# Ubiquitin conjugating enzyme E2 M (UBE2M), Equus caballus

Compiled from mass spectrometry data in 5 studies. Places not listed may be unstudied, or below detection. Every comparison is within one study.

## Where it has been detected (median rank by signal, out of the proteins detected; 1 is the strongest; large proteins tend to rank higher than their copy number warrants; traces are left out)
- articular cartilage | #810 of 3000 (1 study)
- superficial digital flexor tendon | #1100 of 4600 (1 study)
- right atrium | #1200 of 4800 (1 study)
- right ventricle | #1200 of 4600 (1 study)
- common digital extensor tendon | #1100 of 3800 (1 study)
- left atrium | #1300 of 4500 (1 study)
- left ventricle | #1300 of 4500 (1 study)
- deep digital flexor tendon | #1300 of 3900 (1 study)
- myofibroblasts | #1300 of 3200 (1 study)
- endometrium | #1100 of 2000 (1 study)